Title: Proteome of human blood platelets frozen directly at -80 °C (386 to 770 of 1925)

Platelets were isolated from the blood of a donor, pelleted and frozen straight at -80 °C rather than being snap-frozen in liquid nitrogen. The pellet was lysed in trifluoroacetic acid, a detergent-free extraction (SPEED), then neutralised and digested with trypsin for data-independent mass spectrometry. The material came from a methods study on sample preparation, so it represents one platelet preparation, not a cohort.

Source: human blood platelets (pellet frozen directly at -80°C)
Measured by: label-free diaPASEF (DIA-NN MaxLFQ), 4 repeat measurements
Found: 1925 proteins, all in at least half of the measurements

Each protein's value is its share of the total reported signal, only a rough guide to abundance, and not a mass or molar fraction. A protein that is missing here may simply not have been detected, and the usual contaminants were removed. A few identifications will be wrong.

Ras GTPase-activating protein 3 (RASA3) [Q14644]: 0.037%; Intercellular adhesion molecule 2 (ICAM2) [P13598]: 0.037%; Guanine nucleotide-binding protein G(z) subunit alpha (GNAZ) [P19086]: 0.037%; Protein disulfide-isomerase A4 (PDIA4) [P13667]: 0.036%; Torsin-4A (TOR4A) [Q9NXH8]: 0.036%; Ribonuclease inhibitor (RNH1) [P13489]: 0.036%; Cytochrome c oxidase subunit 4 isoform 1, mitochondrial (COX4I1) [P13073]: 0.036%; PDZ and LIM domain protein 5 (PDLIM5) [Q96HC4]: 0.036%; FH1/FH2 domain-containing protein 1 (FHOD1) [Q9Y613]: 0.036%; Alpha-1-antitrypsin (SERPINA1) [P01009]: 0.036%; Leucine-rich repeat-containing protein 59 (LRRC59) [Q96AG4]: 0.036%; Serine/threonine-protein phosphatase PP1-alpha catalytic subunit (PPP1CA) [P62136]: 0.036%; Src kinase-associated phosphoprotein 2 (SKAP2) [O75563]: 0.035%; Rho GTPase-activating protein 45 (ARHGAP45) [Q92619]: 0.035%; Small integral membrane protein 1 (SMIM1) [B2RUZ4]: 0.035%; Lipopolysaccharide-responsive and beige-like anchor protein (LRBA) [P50851]: 0.035%.
Hydroxyacyl-coenzyme A dehydrogenase, mitochondrial (HADH) [Q16836]: 0.035%; T-complex protein 1 subunit beta (CCT2) [P78371]: 0.035%; IST1 homolog (IST1) [P53990]: 0.035%; Tubulin-specific chaperone A (TBCA) [O75347]: 0.035%; Prohibitin-2 (PHB2) [Q99623]: 0.035%; Phosphoglycerate mutase 1 (PGAM1) [P18669]: 0.035%; Claudin-3 (CLDN3) [O15551]: 0.035%; NAD(P) transhydrogenase, mitochondrial (NNT) [Q13423]: 0.035%; cAMP-dependent protein kinase type I-alpha regulatory subunit (PRKAR1A) [P10644]: 0.035%; Peroxiredoxin-4 (PRDX4) [Q13162]: 0.034%; ATPase GET3 (GET3) [O43681]: 0.034%; Ubiquitin-conjugating enzyme E2 N (UBE2N) [P61088]: 0.034%; CD226 antigen (CD226) [Q15762]: 0.034%; Junctional adhesion molecule C (JAM3) [Q9BX67]: 0.034%; Immunoglobulin heavy constant alpha 1 (IGHA1) [P01876]: 0.034%; Serpin B9 (SERPINB9) [P50453]: 0.034%.
EMILIN-1 (EMILIN1) [Q9Y6C2]: 0.034%; Sulfotransferase 1A3 (SULT1A3) [P0DMM9]: 0.034%; Prostaglandin E synthase 3 (PTGES3) [Q15185]: 0.033%; Alcohol dehydrogenase class-3 (ADH5) [P11766]: 0.033%; Isochorismatase domain-containing protein 1 (ISOC1) [Q96CN7]: 0.033%; Fibronectin (FN1) [P02751]: 0.033%; Endothelial cell-selective adhesion molecule (ESAM) [Q96AP7]: 0.033%; Ras-related protein Rab-6A (RAB6A) [P20340]: 0.032%; Ubiquitin-like modifier-activating enzyme 1 (UBA1) [P22314]: 0.032%; Farnesyl pyrophosphate synthase (FDPS) [P14324]: 0.032%; Ras-related protein Rab-21 (RAB21) [Q9UL25]: 0.032%; Mitochondrial antiviral-signaling protein (MAVS) [Q7Z434]: 0.032%; Transmembrane emp24 domain-containing protein 10 (TMED10) [P49755]: 0.032%; Transketolase (TKT) [P29401]: 0.032%; Cytochrome c oxidase subunit 5B, mitochondrial (COX5B) [P10606]: 0.032%; Vimentin (VIM) [P08670]: 0.032%.
Malectin (MLEC) [Q14165]: 0.032%; Calumenin (CALU) [O43852]: 0.031%; Emerin (EMD) [P50402]: 0.031%; Tripeptidyl-peptidase 2 (TPP2) [P29144]: 0.031%; Protein kinase C beta type (PRKCB) [P05771]: 0.031%; Septin-2 (SEPTIN2) [Q15019]: 0.031%; Mitogen-activated protein kinase 14 (MAPK14) [Q16539]: 0.031%; Striatin (STRN) [O43815]: 0.031%; Poly(rC)-binding protein 2 (PCBP2) [Q15366]: 0.031%; Alpha-mannosidase 2C1 (MAN2C1) [Q9NTJ4]: 0.03%; Serine/threonine-protein phosphatase 2A activator (PTPA) [Q15257]: 0.03%; Docking protein 3 (DOK3) [Q7L591]: 0.03%; Protein S100-A8 (S100A8) [P05109]: 0.03%; Ubiquitin-like modifier-activating enzyme 7 (UBA7) [P41226]: 0.03%; Thymosin beta-10 (TMSB10) [P63313]: 0.03%; Vesicle-fusing ATPase (NSF) [P46459]: 0.03%.
Serine/threonine-protein phosphatase 2A 65 kDa regulatory subunit A alpha isoform (PPP2R1A) [P30153]: 0.03%; Eukaryotic translation initiation factor 4H (EIF4H) [Q15056]: 0.03%; Tyrosine-protein kinase CSK (CSK) [P41240]: 0.03%; ATP synthase peripheral stalk subunit d, mitochondrial (ATP5PD) [O75947]: 0.03%; GMP reductase 1 (GMPR) [P36959]: 0.03%; Fatty acid-binding protein 5 (FABP5) [Q01469]: 0.03%; Metalloproteinase inhibitor 3 (TIMP3) [P35625]: 0.03%; Cytosolic non-specific dipeptidase (CNDP2) [Q96KP4]: 0.029%; AP-1 complex subunit beta-1 (AP1B1) [Q10567]: 0.029%; Myc target protein 1 (MYCT1) [Q8N699]: 0.029%; Ras-related protein Rab-2A (RAB2A) [P61019]: 0.029%; Protein phosphatase 3 catalytic subunit alpha (PPP3CA) [Q08209]: 0.029%; Elongation factor Tu, mitochondrial (TUFM) [P49411]: 0.029%; Dihydropyrimidinase-related protein 2 (DPYSL2) [Q16555]: 0.029%; C-type lectin domain family 1 member B (CLEC1B) [Q9P126]: 0.029%; ATP synthase F(0) complex subunit e, mitochondrial (ATP5ME) [P56385]: 0.029%.
cGMP-specific 3',5'-cyclic phosphodiesterase (PDE5A) [O76074]: 0.029%; Isocitrate dehydrogenase [NADP] cytoplasmic (IDH1) [O75874]: 0.029%; Ras-related protein Rap-2b (RAP2B) [P61225]: 0.029%; Glyoxalase domain-containing protein 4 (GLOD4) [Q9HC38]: 0.029%; Aflatoxin B1 aldehyde reductase member 2 (AKR7A2) [O43488]: 0.029%; Obg-like ATPase 1 (OLA1) [Q9NTK5]: 0.029%; Vesicle-associated membrane protein-associated protein B/C (VAPB) [O95292]: 0.029%; NADH dehydrogenase [ubiquinone] 1 beta subcomplex subunit 9 (NDUFB9) [Q9Y6M9]: 0.028%; Tubulin-folding cofactor B (TBCB) [Q99426]: 0.028%; Single-stranded DNA-binding protein, mitochondrial (SSBP1) [Q04837]: 0.028%; Uroporphyrinogen decarboxylase (UROD) [P06132]: 0.028%; Consortin (CNST) [Q6PJW8]: 0.028%; Staphylococcal nuclease domain-containing protein 1 (SND1) [Q7KZF4]: 0.028%; Serine/threonine-protein kinase 24 (STK24) [Q9Y6E0]: 0.028%; Cullin-associated NEDD8-dissociated protein 1 (CAND1) [Q86VP6]: 0.028%; Clathrin interactor 1 (CLINT1) [Q14677]: 0.028%.
Ubiquitin-conjugating enzyme E2 L3 (UBE2L3) [P68036]: 0.028%; Dual adapter for phosphotyrosine and 3-phosphotyrosine and 3-phosphoinositide (DAPP1) [Q9UN19]: 0.028%; Adenosine 5'-monophosphoramidase HINT1 (HINT1) [P49773]: 0.028%; Glutathione reductase, mitochondrial (GSR) [P00390]: 0.028%; ADP-ribosylation factor 5 (ARF5) [P84085]: 0.028%; UV excision repair protein RAD23 homolog B (RAD23B) [P54727]: 0.028%; Proteasome subunit alpha type-4 (PSMA4) [P25789]: 0.028%; Vesicle-associated membrane protein 7 (VAMP7) [P51809]: 0.028%; Synaptotagmin-like protein 4 (SYTL4) [Q96C24]: 0.028%; Delta-aminolevulinic acid dehydratase (ALAD) [P13716]: 0.028%; Vesicle-trafficking protein SEC22b (SEC22B) [O75396]: 0.028%; Inter-alpha-trypsin inhibitor heavy chain H4 (ITIH4) [Q14624]: 0.027%; WAS/WASL-interacting protein family member 1 (WIPF1) [O43516]: 0.027%; Extended synaptotagmin-1 (ESYT1) [Q9BSJ8]: 0.027%; Protein kinase C delta type (PRKCD) [Q05655]: 0.027%; Protein NipSnap homolog 3A (NIPSNAP3A) [Q9UFN0]: 0.027%.
Clathrin light chain A (CLTA) [P09496]: 0.027%; Trifunctional enzyme subunit alpha, mitochondrial (HADHA) [P40939]: 0.027%; Biliverdin reductase A (BLVRA) [P53004]: 0.027%; Annexin A7 (ANXA7) [P20073]: 0.027%; Ubiquitin carboxyl-terminal hydrolase 5 (USP5) [P45974]: 0.027%; Proteasome subunit alpha type-6 (PSMA6) [P60900]: 0.027%; Docking protein 2 (DOK2) [O60496]: 0.026%; Proteasome subunit alpha type-7 (PSMA7) [O14818]: 0.026%; Spectrin beta chain, non-erythrocytic 1 (SPTBN1) [Q01082]: 0.026%; Receptor-type tyrosine-protein phosphatase eta (PTPRJ) [Q12913]: 0.026%; NHL repeat-containing protein 2 (NHLRC2) [Q8NBF2]: 0.026%; Dihydrolipoyllysine-residue succinyltransferase component of 2-oxoglutarate dehydrogenase complex, mitochondrial (DLST) [P36957]: 0.026%; Actin nucleation-promoting factor WAS (WAS) [P42768]: 0.026%; Synaptosomal-associated protein 29 (SNAP29) [O95721]: 0.026%; 55 kDa erythrocyte membrane protein (MPP1) [Q00013]: 0.025%; Nicotinate phosphoribosyltransferase (NAPRT) [Q6XQN6]: 0.025%.
Flotillin-1 (FLOT1) [O75955]: 0.025%; Translationally-controlled tumor protein (TPT1) [P13693]: 0.025%; Protein disulfide-isomerase A5 (PDIA5) [Q14554]: 0.025%; CAP-Gly domain-containing linker protein 2 (CLIP2) [Q9UDT6]: 0.025%; Thiosulfate sulfurtransferase (TST) [Q16762]: 0.025%; Stromal interaction molecule 1 (STIM1) [Q13586]: 0.025%; Serine/threonine-protein phosphatase 2A catalytic subunit alpha isoform (PPP2CA) [P67775]: 0.025%; Aconitate hydratase, mitochondrial (ACO2) [Q99798]: 0.025%; C-Maf-inducing protein (CMIP) [Q8IY22]: 0.025%; Nascent polypeptide-associated complex subunit alpha, muscle-specific form (NACA) [E9PAV3]: 0.024%; Importin subunit beta-1 (KPNB1) [Q14974]: 0.024%; Dynactin subunit 2 (DCTN2) [Q13561]: 0.024%; AP-1 complex subunit gamma-1 (AP1G1) [O43747]: 0.024%; Prosaposin (PSAP) [P07602]: 0.024%; Elongation factor 1-beta (EEF1B2) [P24534]: 0.024%; Thioredoxin-related transmembrane protein 1 (TMX1) [Q9H3N1]: 0.024%.
Mitogen-activated protein kinase 1 (MAPK1) [P28482]: 0.024%; Cathepsin D (CTSD) [P07339]: 0.024%; 2,4-dienoyl-CoA reductase [(3E)-enoyl-CoA-producing], mitochondrial (DECR1) [Q16698]: 0.024%; Protein flightless-1 homolog (FLII) [Q13045]: 0.024%; Protein S100-A9 (S100A9) [P06702]: 0.024%; Saccharopine dehydrogenase-like oxidoreductase (SCCPDH) [Q8NBX0]: 0.024%; Proteasome subunit alpha type-5 (PSMA5) [P28066]: 0.024%; ATP synthase peripheral stalk subunit b, mitochondrial (ATP5PB) [P24539]: 0.024%; NADH-cytochrome b5 reductase 1 (CYB5R1) [Q9UHQ9]: 0.024%; Serine/threonine-protein phosphatase PP1-beta catalytic subunit (PPP1CB) [P62140]: 0.024%; Puromycin-sensitive aminopeptidase (NPEPPS) [P55786]: 0.024%; Transmembrane emp24 domain-containing protein 9 (TMED9) [Q9BVK6]: 0.024%; T-complex protein 1 subunit epsilon (CCT5) [P48643]: 0.024%; MOB kinase activator 1B (MOB1B) [Q7L9L4]: 0.024%; Dynein light chain 1, cytoplasmic (DYNLL1) [P63167]: 0.024%; Eukaryotic peptide chain release factor subunit 1 (ETF1) [P62495]: 0.023%.
Gamma-enolase (ENO2) [P09104]: 0.023%; Glycine--tRNA ligase (GARS1) [P41250]: 0.023%; Annexin A11 (ANXA11) [P50995]: 0.023%; Cytoplasmic protein NCK2 (NCK2) [O43639]: 0.023%; Lysosome-associated membrane glycoprotein 2 (LAMP2) [P13473]: 0.023%; Tyrosine-protein phosphatase non-receptor type 12 (PTPN12) [Q05209]: 0.023%; Glutathione S-transferase kappa 1 (GSTK1) [Q9Y2Q3]: 0.023%; Protein phosphatase 1A (PPM1A) [P35813]: 0.023%; Glia-derived nexin (SERPINE2) [P07093]: 0.023%; Low molecular weight phosphotyrosine protein phosphatase (ACP1) [P24666]: 0.023%; Serine--tRNA ligase, cytoplasmic (SARS1) [P49591]: 0.023%; Endoplasmic reticulum resident protein 44 (ERP44) [Q9BS26]: 0.023%; Elongation factor 1-delta (EEF1D) [P29692]: 0.023%; Hypoxia up-regulated protein 1 (HYOU1) [Q9Y4L1]: 0.023%; Glutathione synthetase (GSS) [P48637]: 0.023%; Ras-related protein Rab-5B (RAB5B) [P61020]: 0.023%.
Ras-related protein Rab-1A (RAB1A) [P62820]: 0.023%; Ubiquitin-associated and SH3 domain-containing protein B (UBASH3B) [Q8TF42]: 0.023%; SCY1-like protein 2 (SCYL2) [Q6P3W7]: 0.023%; Medium-chain specific acyl-CoA dehydrogenase, mitochondrial (ACADM) [P11310]: 0.023%; ATP synthase F(0) complex subunit g, mitochondrial (ATP5MG) [O75964]: 0.022%; Succinate--CoA ligase [ADP-forming] subunit beta, mitochondrial (SUCLA2) [Q9P2R7]: 0.022%; Adenylate kinase 2, mitochondrial (AK2) [P54819]: 0.022%; Leucine-rich repeat flightless-interacting protein 2 (LRRFIP2) [Q9Y608]: 0.022%; Ras-related protein Rap-1A (RAP1A) [P62834]: 0.022%; ATP synthase peripheral stalk subunit OSCP, mitochondrial (ATP5PO) [P48047]: 0.022%; Plexin domain-containing protein 2 (PLXDC2) [Q6UX71]: 0.022%; Lactoylglutathione lyase (GLO1) [Q04760]: 0.022%; Dolichyl-diphosphooligosaccharide--protein glycosyltransferase subunit 2 (RPN2) [P04844]: 0.022%; [Pyruvate dehydrogenase (acetyl-transferring)] kinase isozyme 1, mitochondrial (PDK1) [Q15118]: 0.022%; Vacuolar protein sorting-associated protein 26B (VPS26B) [Q4G0F5]: 0.022%; Plasminogen activator inhibitor 1 (SERPINE1) [P05121]: 0.022%.
Proteasome subunit beta type-4 (PSMB4) [P28070]: 0.022%; Antileukoproteinase (SLPI) [P03973]: 0.022%; Cytochrome b-c1 complex subunit 2, mitochondrial (UQCRC2) [P22695]: 0.022%; Lactotransferrin (LTF) [P02788]: 0.022%; Basigin (BSG) [P35613]: 0.022%; Hypoxanthine-guanine phosphoribosyltransferase (HPRT1) [P00492]: 0.022%; Kalirin (KALRN) [O60229]: 0.022%; Peptidyl-prolyl cis-trans isomerase FKBP2 (FKBP2) [P26885]: 0.022%; Vesicular integral-membrane protein VIP36 (LMAN2) [Q12907]: 0.022%; Thioredoxin domain-containing protein 5 (TXNDC5) [Q8NBS9]: 0.022%; Heat shock 70 kDa protein 4 (HSPA4) [P34932]: 0.021%; Hsp90 co-chaperone Cdc37 (CDC37) [Q16543]: 0.021%; GRB2-related adapter protein 2 (GRAP2) [O75791]: 0.021%; Tyrosine--tRNA ligase, cytoplasmic (YARS1) [P54577]: 0.021%; Ubiquitin thioesterase OTUB1 (OTUB1) [Q96FW1]: 0.021%; Band 3 anion transport protein (SLC4A1) [P02730]: 0.021%.
S-formylglutathione hydrolase (ESD) [P10768]: 0.021%; Cytochrome c oxidase subunit 5A, mitochondrial (COX5A) [P20674]: 0.021%; Protein CDV3 homolog (CDV3) [Q9UKY7]: 0.021%; Electron transfer flavoprotein subunit beta (ETFB) [P38117]: 0.021%; Cytochrome b-c1 complex subunit 1, mitochondrial (UQCRC1) [P31930]: 0.021%; Exopolyphosphatase PRUNE1 (PRUNE1) [Q86TP1]: 0.021%; Prenylcysteine oxidase 1-like (PCYOX1L) [Q8NBM8]: 0.021%; Protein CutA (CUTA) [O60888]: 0.021%; GTP-binding protein 2 (GTPBP2) [Q9BX10]: 0.021%; Cytosol aminopeptidase (LAP3) [P28838]: 0.021%; Dynactin subunit 3 (DCTN3) [O75935]: 0.021%; Galectin-1 (LGALS1) [P09382]: 0.02%; Guanine nucleotide-binding protein subunit alpha-13 (GNA13) [Q14344]: 0.02%; PRA1 family protein 2 (PRAF2) [O60831]: 0.02%; D-dopachrome decarboxylase (DDT) [P30046]: 0.02%; Threonine--tRNA ligase 1, cytoplasmic (TARS1) [P26639]: 0.02%.
Alpha-adducin (ADD1) [P35611]: 0.02%; Transmembrane emp24 domain-containing protein 4 (TMED4) [Q7Z7H5]: 0.02%; Ran-specific GTPase-activating protein (RANBP1) [P43487]: 0.02%; Protein phosphatase 1 regulatory subunit 12A (PPP1R12A) [O14974]: 0.02%; Ras-related protein Rab-37 (RAB37) [Q96AX2]: 0.02%; Calcium/calmodulin-dependent protein kinase type 1 (CAMK1) [Q14012]: 0.02%; Acyl-CoA-binding protein (DBI) [P07108]: 0.02%; ATP synthase F(1) complex subunit epsilon, mitochondrial (ATP5F1E) [P56381]: 0.02%; Integrin alpha-2 (ITGA2) [P17301]: 0.02%; CCN family member 2 (CCN2) [P29279]: 0.02%; GTP-binding protein Rheb (RHEB) [Q15382]: 0.02%; Platelet endothelial aggregation receptor 1 (PEAR1) [Q5VY43]: 0.02%; Adenosylhomocysteinase (AHCY) [P23526]: 0.02%; Delta(3,5)-Delta(2,4)-dienoyl-CoA isomerase, mitochondrial (ECH1) [Q13011]: 0.02%; Arf-GAP with SH3 domain, ANK repeat and PH domain-containing protein 1 (ASAP1) [Q9ULH1]: 0.02%; Complement component 1 Q subcomponent-binding protein, mitochondrial (C1QBP) [Q07021]: 0.02%.
V-type proton ATPase catalytic subunit A (ATP6V1A) [P38606]: 0.02%; Transport and Golgi organization protein 2 homolog (TANGO2) [Q6ICL3]: 0.02%; Peroxiredoxin-2 (PRDX2) [P32119]: 0.02%; Cas scaffolding protein family member 4 (CASS4) [Q9NQ75]: 0.02%; Proteasome subunit alpha type-3 (PSMA3) [P25788]: 0.02%; Proline-rich protein 4 (PRR4) [Q16378]: 0.02%; Scavenger receptor cysteine-rich domain-containing protein DMBT1 (DMBT1) [Q9UGM3]: 0.019%; Serine/threonine-protein kinase TAO1 (TAOK1) [Q7L7X3]: 0.019%; Tripeptidyl-peptidase 1 (TPP1) [O14773]: 0.019%; Nck-associated protein 1 (NCKAP1) [Q9Y2A7]: 0.019%; Mitochondrial 2-oxoglutarate/malate carrier protein (SLC25A11) [Q02978]: 0.019%; Lysosomal protective protein (CTSA) [P10619]: 0.019%; CKLF-like MARVEL transmembrane domain-containing protein 6 (CMTM6) [Q9NX76]: 0.019%; Cytokine receptor-like factor 3 (CRLF3) [Q8IUI8]: 0.019%; Bifunctional purine biosynthesis protein ATIC (ATIC) [P31939]: 0.019%; Dolichyl-diphosphooligosaccharide--protein glycosyltransferase subunit DAD1 (DAD1) [P61803]: 0.019%.
Glutathione S-transferase Mu 2 (GSTM2) [P28161]: 0.019%; Membrane-associated progesterone receptor component 2 (PGRMC2) [O15173]: 0.019%; Sideroflexin-3 (SFXN3) [Q9BWM7]: 0.019%; Myeloid-derived growth factor (MYDGF) [Q969H8]: 0.019%; Ras-related protein Rab-3C (RAB3C) [Q96E17]: 0.019%; Guanine nucleotide-binding protein subunit beta-4 (GNB4) [Q9HAV0]: 0.019%; Tandem C2 domains nuclear protein (TC2N) [Q8N9U0]: 0.019%; E3 ubiquitin-protein ligase TRIM58 (TRIM58) [Q8NG06]: 0.019%; V-type proton ATPase subunit d 1 (ATP6V0D1) [P61421]: 0.019%; ADP-ribosylation factor-like protein 8A (ARL8A) [Q96BM9]: 0.019%; Programmed cell death 6-interacting protein (PDCD6IP) [Q8WUM4]: 0.019%; 26S proteasome regulatory subunit 6A (PSMC3) [P17980]: 0.019%; Acylamino-acid-releasing enzyme (APEH) [P13798]: 0.019%; Proliferation-associated protein 2G4 (PA2G4) [Q9UQ80]: 0.019%; Vitronectin (VTN) [P04004]: 0.019%; Serine-threonine kinase receptor-associated protein (STRAP) [Q9Y3F4]: 0.019%.
Mechanosensitive cation channel TMEM63A (TMEM63A) [O94886]: 0.019%; Vesicle-associated membrane protein-associated protein A (VAPA) [Q9P0L0]: 0.019%; ATP-citrate synthase (ACLY) [P53396]: 0.019%; Xaa-Pro aminopeptidase 1 (XPNPEP1) [Q9NQW7]: 0.018%; ATP synthase F(0) complex subunit k, mitochondrial (ATP5MK) [Q96IX5]: 0.018%; DnaJ homolog subfamily C member 3 (DNAJC3) [Q13217]: 0.018%; Eukaryotic translation initiation factor 2 subunit 1 (EIF2S1) [P05198]: 0.018%; Tyrosine-protein kinase Fyn (FYN) [P06241]: 0.018%; CD63 antigen (CD63) [P08962]: 0.018%; Sorting nexin-2 (SNX2) [O60749]: 0.018%; Spectrin beta chain, erythrocytic (SPTB) [P11277]: 0.018%; Proteasome subunit alpha type-2 (PSMA2) [P25787]: 0.018%; AP-2 complex subunit alpha-1 (AP2A1) [O95782]: 0.018%; Ubiquitin carboxyl-terminal hydrolase MINDY-1 (MINDY1) [Q8N5J2]: 0.018%; Peptidyl-prolyl cis-trans isomerase FKBP3 (FKBP3) [Q00688]: 0.018%; Ras-related protein Rab-18 (RAB18) [Q9NP72]: 0.018%.
Kinesin-1 heavy chain (KIF5B) [P33176]: 0.018%; 3-hydroxyacyl-CoA dehydrogenase type-2 (HSD17B10) [Q99714]: 0.018%; Nuclear transport factor 2 (NUTF2) [P61970]: 0.018%; Glutaredoxin-3 (GLRX3) [O76003]: 0.018%; Actin-binding protein WASF2 (WASF2) [Q9Y6W5]: 0.018%; Protein unc-45 homolog A (UNC45A) [Q9H3U1]: 0.018%; Beta-1-syntrophin (SNTB1) [Q13884]: 0.018%; Tight junction protein 2 (TJP2) [Q9UDY2]: 0.018%; Small membrane A-kinase anchor protein (C2orf88) [Q9BSF0]: 0.018%; Src-like-adapter 2 (SLA2) [Q9H6Q3]: 0.018%; Dynactin subunit 1 (DCTN1) [Q14203]: 0.018%; AP-1 complex subunit mu-1 (AP1M1) [Q9BXS5]: 0.017%; Transmembrane 9 superfamily member 3 (TM9SF3) [Q9HD45]: 0.017%; BH3-interacting domain death agonist (BID) [P55957]: 0.017%; Phosphopentomutase (PGM2) [Q96G03]: 0.017%; Rap1 GTPase-GDP dissociation stimulator 1 (RAP1GDS1) [P52306]: 0.017%.
Adenosylhomocysteinase 3 (AHCYL2) [Q96HN2]: 0.017%; Signal peptidase complex catalytic subunit SEC11A (SEC11A) [P67812]: 0.017%; DCC-interacting protein 13-beta (APPL2) [Q8NEU8]: 0.017%; Signal transducer and activator of transcription 5B (STAT5B) [P51692]: 0.017%; Heterogeneous nuclear ribonucleoprotein K (HNRNPK) [P61978]: 0.017%; Syntaxin-binding protein 3 (STXBP3) [O00186]: 0.017%; Extended synaptotagmin-2 (ESYT2) [A0FGR8]: 0.017%; Epidermal growth factor receptor substrate 15-like 1 (EPS15L1) [Q9UBC2]: 0.017%; Protein TMED8 (TMED8) [Q6PL24]: 0.017%; Carbonyl reductase [NADPH] 1 (CBR1) [P16152]: 0.017%; Serine/threonine-protein kinase TAO3 (TAOK3) [Q9H2K8]: 0.017%; cGMP-dependent protein kinase 1 (PRKG1) [Q13976]: 0.017%; Proteasome subunit beta type-1 (PSMB1) [P20618]: 0.017%; Fructose-bisphosphate aldolase C (ALDOC) [P09972]: 0.017%; Protein phosphatase 1 regulatory subunit 14A (PPP1R14A) [Q96A00]: 0.017%; N-acylglucosamine 2-epimerase (RENBP) [P51606]: 0.017%.
Tubulin beta-2A chain (TUBB2A) [Q13885]: 0.017%; Rap1 GTPase-activating protein 2 (RAP1GAP2) [Q684P5]: 0.017%; Smoothelin (SMTN) [P53814]: 0.017%; Fructosamine-3-kinase (FN3K) [Q9H479]: 0.017%; Plectin (PLEC) [Q15149]: 0.017%; Arf-GAP with SH3 domain, ANK repeat and PH domain-containing protein 2 (ASAP2) [O43150]: 0.017%; Electron transfer flavoprotein subunit alpha, mitochondrial (ETFA) [P13804]: 0.017%; NADP-dependent malic enzyme (ME1) [P48163]: 0.017%; Protein BRICK1 (BRK1) [Q8WUW1]: 0.017%; Platelet-activating factor acetylhydrolase IB subunit beta (PAFAH1B1) [P43034]: 0.017%; cGMP-inhibited 3',5'-cyclic phosphodiesterase 3A (PDE3A) [Q14432]: 0.017%; TRAF2 and NCK-interacting protein kinase (TNIK) [Q9UKE5]: 0.017%; Disheveled-associated activator of morphogenesis 1 (DAAM1) [Q9Y4D1]: 0.017%; DnaJ homolog subfamily B member 6 (DNAJB6) [O75190]: 0.017%; 3-mercaptopyruvate sulfurtransferase (MPST) [P25325]: 0.017%; V-type immunoglobulin domain-containing suppressor of T-cell activation (VSIR) [Q9H7M9]: 0.017%.
Dihydropteridine reductase (QDPR) [P09417]: 0.016%; Fumarate hydratase, mitochondrial (FH) [P07954]: 0.016%; 26S proteasome regulatory subunit 10B (PSMC6) [P62333]: 0.016%; Talin-2 (TLN2) [Q9Y4G6]: 0.016%; ATP-dependent 6-phosphofructokinase, liver type (PFKL) [P17858]: 0.016%; Copine-1 (CPNE1) [Q99829]: 0.016%; Endophilin-B1 (SH3GLB1) [Q9Y371]: 0.016%; Glutamine amidotransferase-like class 1 domain-containing protein 3, mitochondrial (GATD3) [P0DPI2]: 0.016%; Epidermal growth factor receptor substrate 15 (EPS15) [P42566]: 0.016%; D-aminoacyl-tRNA deacylase 1 (DTD1) [Q8TEA8]: 0.016%; Ragulator complex protein LAMTOR3 (LAMTOR3) [Q9UHA4]: 0.016%; DENN domain-containing protein 2C (DENND2C) [Q68D51]: 0.016%; Proteasome subunit beta type-2 (PSMB2) [P49721]: 0.016%; Plasminogen (PLG) [P00747]: 0.016%; Pleckstrin homology domain-containing family O member 2 (PLEKHO2) [Q8TD55]: 0.016%; Dynamin-1 (DNM1) [Q05193]: 0.016%.
CKLF-like MARVEL transmembrane domain-containing protein 5 (CMTM5) [Q96DZ9]: 0.016%; Succinate dehydrogenase [ubiquinone] flavoprotein subunit, mitochondrial (SDHA) [P31040]: 0.016%; Reticulon-2 (RTN2) [O75298]: 0.016%; Glutamate--cysteine ligase regulatory subunit (GCLM) [P48507]: 0.016%; Eukaryotic translation initiation factor 4E (EIF4E) [P06730]: 0.016%; Inorganic pyrophosphatase 2, mitochondrial (PPA2) [Q9H2U2]: 0.016%; Gamma-adducin (ADD3) [Q9UEY8]: 0.016%; Annexin A3 (ANXA3) [P12429]: 0.016%; Coatomer subunit epsilon (COPE) [O14579]: 0.016%; Succinyl-CoA:3-ketoacid coenzyme A transferase 1, mitochondrial (OXCT1) [P55809]: 0.016%; Endophilin-A2 (SH3GL1) [Q99961]: 0.016%; Proteasome subunit beta type-8 (PSMB8) [P28062]: 0.016%; Serine/threonine-protein phosphatase 6 catalytic subunit (PPP6C) [O00743]: 0.016%; Protein LZIC (LZIC) [Q8WZA0]: 0.016%; Tyrosine-protein kinase SYK (SYK) [P43405]: 0.016%; Inositol monophosphatase 1 (IMPA1) [P29218]: 0.015%.
Copine-3 (CPNE3) [O75131]: 0.015%; CDGSH iron-sulfur domain-containing protein 2 (CISD2) [Q8N5K1]: 0.015%; Alanine--tRNA ligase, cytoplasmic (AARS1) [P49588]: 0.015%; DNA damage-binding protein 1 (DDB1) [Q16531]: 0.015%; Bifunctional phosphoribosylaminoimidazole carboxylase/phosphoribosylaminoimidazole succinocarboxamide synthetase (PAICS) [P22234]: 0.015%; Thioredoxin domain-containing protein 17 (TXNDC17) [Q9BRA2]: 0.015%; Aldo-keto reductase family 1 member A1 (AKR1A1) [P14550]: 0.015%; UDP-glucose:glycoprotein glucosyltransferase 1 (UGGT1) [Q9NYU2]: 0.015%; Mannose-1-phosphate guanylyltransferase catalytic subunit beta (GMPPB) [Q9Y5P6]: 0.015%; ARF GTPase-activating protein GIT1 (GIT1) [Q9Y2X7]: 0.015%; Coatomer subunit zeta-1 (COPZ1) [P61923]: 0.015%; Serine/threonine-protein kinase 26 (STK26) [Q9P289]: 0.015%; Regulator of G-protein signaling 18 (RGS18) [Q9NS28]: 0.015%; Erbin (ERBIN) [Q96RT1]: 0.015%; Nck-associated protein 1-like (NCKAP1L) [P55160]: 0.015%; Importin-7 (IPO7) [O95373]: 0.015%.
Coatomer subunit delta (ARCN1) [P48444]: 0.015%.